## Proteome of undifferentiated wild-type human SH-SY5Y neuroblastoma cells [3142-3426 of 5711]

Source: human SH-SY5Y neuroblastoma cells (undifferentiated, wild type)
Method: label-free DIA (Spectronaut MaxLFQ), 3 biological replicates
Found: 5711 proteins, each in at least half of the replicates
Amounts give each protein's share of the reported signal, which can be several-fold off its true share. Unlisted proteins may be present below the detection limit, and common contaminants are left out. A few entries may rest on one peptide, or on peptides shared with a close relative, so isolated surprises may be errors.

3142. AP3B2	10 ppm
3143. NUDT16L1	10 ppm
3144. BRK1	10 ppm
3145. DNAAF10	10 ppm
3146. PTPN9	10 ppm
3147. RIMOC1	10 ppm
3148. RUFY3	10 ppm
3149. RRAS2	10 ppm
3150. RWDD4	10 ppm
3151. MCU	10 ppm
3152. CHMP1B	10 ppm
3153. RALGAPB	10 ppm
3154. INTS4	10 ppm
3155. ANAPC7	10 ppm
3156. GTPBP10	10 ppm
3157. CYB561	10 ppm
3158. NFYC	10 ppm
3159. TXLNG	10 ppm
3160. POLR3C	10 ppm
3161. QPRT	10 ppm
3162. RAMAC	10 ppm
3163. MXRA8	10 ppm
3164. TENM4	10 ppm
3165. HDAC6	10 ppm
3166. USP19	10 ppm
3167. MARCHF5	10 ppm
3168. ROCK1	10 ppm
3169. LTV1	10 ppm
3170. RABL2A/RABL2B	10 ppm
3171. APAF1	10 ppm
3172. TST	10 ppm
3173. CPPED1	10 ppm
3174. CDIPT	9.9 ppm
3175. ASPM	9.9 ppm
3176. UTP6	9.9 ppm
3177. CDK4	9.9 ppm
3178. ECI2	9.9 ppm
3179. ACYP1	9.9 ppm
3180. CDC23	9.9 ppm
3181. ZMAT2	9.9 ppm
3182. MICOS13	9.9 ppm
3183. PREB	9.9 ppm
3184. SLC25A22	9.9 ppm
3185. ABCC1	9.9 ppm
3186. TPX2	9.9 ppm
3187. USP15	9.9 ppm
3188. POLR1E	9.8 ppm
3189. CYP20A1	9.8 ppm
3190. EML1	9.8 ppm
3191. FNBP4	9.8 ppm
3192. PANK4	9.8 ppm
3193. GAB2	9.8 ppm
3194. YRDC	9.8 ppm
3195. GSPT2	9.8 ppm
3196. LMCD1	9.8 ppm
3197. MPDU1	9.7 ppm
3198. HS1BP3	9.7 ppm
3199. GBE1	9.7 ppm
3200. PHLDB1	9.7 ppm
3201. MEMO1	9.7 ppm
3202. SGTB	9.7 ppm
3203. CWC27	9.7 ppm
3204. RCC1L	9.7 ppm
3205. TBCEL	9.7 ppm
3206. GOPC	9.7 ppm
3207. ACSS2	9.7 ppm
3208. RELCH	9.7 ppm
3209. SS18	9.7 ppm
3210. CHN1	9.7 ppm
3211. DNAJC19	9.7 ppm
3212. ADPGK	9.7 ppm
3213. LAMTOR2	9.7 ppm
3214. YAP1	9.7 ppm
3215. ERAP1	9.7 ppm
3216. DPY19L2	9.7 ppm
3217. GALE	9.7 ppm
3218. GOLGA3	9.6 ppm
3219. SLC2A1	9.6 ppm
3220. DOCK11	9.6 ppm
3221. GYG1	9.6 ppm
3222. EXTL2	9.6 ppm
3223. PRORP	9.6 ppm
3224. COMMD2	9.5 ppm
3225. CBX2	9.5 ppm
3226. PNO1	9.5 ppm
3227. NCAPG2	9.5 ppm
3228. ALDH5A1	9.5 ppm
3229. GRK2	9.5 ppm
3230. CDKN2AIPNL	9.5 ppm
3231. TMOD2	9.5 ppm
3232. LRCH3	9.5 ppm
3233. FADS1	9.5 ppm
3234. FAM91A1	9.5 ppm
3235. ARHGEF40	9.5 ppm
3236. TMEM65	9.5 ppm
3237. MRPL14	9.5 ppm
3238. STBD1	9.5 ppm
3239. AAR2	9.5 ppm
3240. FN3K	9.4 ppm
3241. NAPG	9.4 ppm
3242. C11orf54	9.4 ppm
3243. TANC1	9.4 ppm
3244. MRPL20	9.4 ppm
3245. GCDH	9.4 ppm
3246. POLD2	9.4 ppm
3247. GSE1	9.4 ppm
3248. DCAF13	9.3 ppm
3249. KIFBP	9.3 ppm
3250. ANTXR2	9.3 ppm
3251. B3GLCT	9.3 ppm
3252. PHPT1	9.3 ppm
3253. TIMM8B	9.3 ppm
3254. HSPA4L	9.3 ppm
3255. URM1	9.3 ppm
3256. COQ8A	9.3 ppm
3257. HAND2	9.3 ppm
3258. EMC3	9.3 ppm
3259. SPC25	9.2 ppm
3260. JAM3	9.2 ppm
3261. ATG7	9.2 ppm
3262. ANAPC1	9.2 ppm
3263. SLU7	9.2 ppm
3264. MCMBP	9.2 ppm
3265. UACA	9.2 ppm
3266. FBXL18	9.1 ppm
3267. ANTXR1	9.1 ppm
3268. MLLT1	9.1 ppm
3269. NOL3	9.1 ppm
3270. VAV2	9.1 ppm
3271. hCG_1984214	9.1 ppm
3272. TSC2	9.1 ppm
3273. SNX17	9.1 ppm
3274. CD47	9.1 ppm
3275. VCPIP1	9.1 ppm
3276. WAPL	9.1 ppm
3277. NT5C3A	9.1 ppm
3278. OSBPL9	9.1 ppm
3279. PARVB	9.1 ppm
3280. ITGAE	9.1 ppm
3281. MAN2B1	9 ppm
3282. RAP1A	9 ppm
3283. DDX52	9 ppm
3284. NCDN	9 ppm
3285. LRRC58	9 ppm
3286. RAB8B	8.9 ppm
3287. GPAA1	8.9 ppm
3288. TRAPPC5	8.9 ppm
3289. CNNM3	8.9 ppm
3290. MED23	8.9 ppm
3291. DDX31	8.9 ppm
3292. HSP90AA4P	8.9 ppm
3293. RDH14	8.9 ppm
3294. ARMC1	8.8 ppm
3295. KPNA1	8.8 ppm
3296. CPOX	8.8 ppm
3297. L2HGDH	8.8 ppm
3298. SAP130	8.8 ppm
3299. ABCF3	8.8 ppm
3300. DAXX	8.8 ppm
3301. HIRIP3	8.8 ppm
3302. KIF23	8.8 ppm
3303. MT-ND4	8.8 ppm
3304. RAB22A	8.8 ppm
3305. ERI3	8.7 ppm
3306. DDC	8.7 ppm
3307. TIMM21	8.7 ppm
3308. EHMT1	8.7 ppm
3309. PSMG1	8.7 ppm
3310. EPN2	8.7 ppm
3311. POLG2	8.7 ppm
3312. PCBD1	8.7 ppm
3313. APP	8.7 ppm
3314. RPS6KB1	8.7 ppm
3315. HAX1	8.7 ppm
3316. SH3PXD2A	8.6 ppm
3317. HEATR6	8.6 ppm
3318. NME3	8.6 ppm
3319. SMC6	8.6 ppm
3320. TMEM167A	8.6 ppm
3321. RIPK1	8.6 ppm
3322. VPS72	8.6 ppm
3323. BIRC6	8.6 ppm
3324. H6PD	8.6 ppm
3325. CCDC93	8.5 ppm
3326. ZMIZ1	8.5 ppm
3327. MAPRE2	8.5 ppm
3328. XRN1	8.5 ppm
3329. ABHD12	8.5 ppm
3330. ARFGEF1	8.5 ppm
3331. ATE1	8.5 ppm
3332. EML3	8.5 ppm
3333. ERAL1	8.5 ppm
3334. RHOT1	8.5 ppm
3335. DIP2B	8.5 ppm
3336. AKT1	8.4 ppm
3337. SQSTM1	8.4 ppm
3338. AKAP8L	8.4 ppm
3339. MEAF6	8.4 ppm
3340. CMC2	8.4 ppm
3341. MRPL16	8.4 ppm
3342. ARL8B	8.4 ppm
3343. RNPC3	8.4 ppm
3344. CNOT10	8.3 ppm
3345. DHX40	8.3 ppm
3346. GNPAT	8.3 ppm
3347. CFAP298	8.3 ppm
3348. TEX264	8.3 ppm
3349. RMND1	8.3 ppm
3350. POLR3F	8.3 ppm
3351. TBC1D23	8.3 ppm
3352. EHMT2	8.3 ppm
3353. COMMD9	8.3 ppm
3354. RBM33	8.3 ppm
3355. PARD3	8.3 ppm
3356. CMAS	8.2 ppm
3357. OGA	8.2 ppm
3358. CD59	8.2 ppm
3359. NDUFAF1	8.2 ppm
3360. PLS1	8.2 ppm
3361. SAMD4B	8.2 ppm
3362. HERC4	8.2 ppm
3363. NMD3	8.2 ppm
3364. INTS8	8.2 ppm
3365. PEX5	8.2 ppm
3366. CRYZL1	8.2 ppm
3367. RING1	8.2 ppm
3368. RFTN1	8.2 ppm
3369. KAT8	8.2 ppm
3370. EP400	8.2 ppm
3371. GATB	8.2 ppm
3372. TMEM205	8.1 ppm
3373. ECSIT	8.1 ppm
3374. PPWD1	8.1 ppm
3375. CHST14	8.1 ppm
3376. COQ5	8.1 ppm
3377. BPHL	8.1 ppm
3378. PHF14	8.1 ppm
3379. C2orf49	8.1 ppm
3380. SAR1B	8.1 ppm
3381. SMIM20	8.1 ppm
3382. POLR2J/POLR2J2/POLR2J3	8.1 ppm
3383. ECE1	8.1 ppm
3384. NSUN5	8.1 ppm
3385. PHF3	8.1 ppm
3386. OGFOD3	8.1 ppm
3387. MRPS21	8.1 ppm
3388. PGP	8.1 ppm
3389. AFG2B	8 ppm
3390. RAB6C	8 ppm
3391. PCYOX1L	8 ppm
3392. ACAA1	8 ppm
3393. TCEAL5	8 ppm
3394. SLC7A1	8 ppm
3395. ASPSCR1	8 ppm
3396. MRPS6	8 ppm, found in 2 of 3
3397. NOL7	8 ppm
3398. ENG	8 ppm
3399. TMUB1	8 ppm
3400. FKBP15	8 ppm
3401. ERI1	7.9 ppm
3402. WFS1	7.9 ppm
3403. CACNA2D2	7.9 ppm
3404. TOR1B	7.9 ppm
3405. POLR2D	7.9 ppm
3406. SYNGR2	7.9 ppm
3407. PCBP3	7.9 ppm
3408. PCLO	7.9 ppm
3409. MBNL1	7.9 ppm
3410. UNC119B	7.9 ppm
3411. RFT1	7.9 ppm
3412. SRPK1	7.9 ppm
3413. POU2F1	7.8 ppm
3414. PRKCI	7.8 ppm
3415. CNOT7	7.8 ppm
3416. DAG1	7.8 ppm
3417. CHP1	7.8 ppm
3418. UTP25	7.8 ppm
3419. ZNF732	7.8 ppm
3420. PIGW	7.8 ppm, found in 2 of 3
3421. OTULIN	7.8 ppm
3422. TMEM11	7.8 ppm
3423. INTS7	7.8 ppm
3424. EMILIN1	7.8 ppm
3425. PROX1	7.8 ppm
3426. EHBP1L1	7.8 ppm